# asparaginase (ansB), Clostridioides difficile [Q182K2]

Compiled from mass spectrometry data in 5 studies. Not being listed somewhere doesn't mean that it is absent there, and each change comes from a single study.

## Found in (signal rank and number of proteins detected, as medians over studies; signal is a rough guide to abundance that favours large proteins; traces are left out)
cultured cells (Clostridioides difficile with Agathobacter rectalis): #420 of 1700 (1 study)
cultured cells: #410 of 1600 (3 studies, 320 to 620)
spores: #380 of 1100 (1 study)

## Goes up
spores vs vegetative cells — spores of Clostridioides difficile 630 vs vegetative cells of Clostridioides difficile 630 grown in culture — 12x (n=3)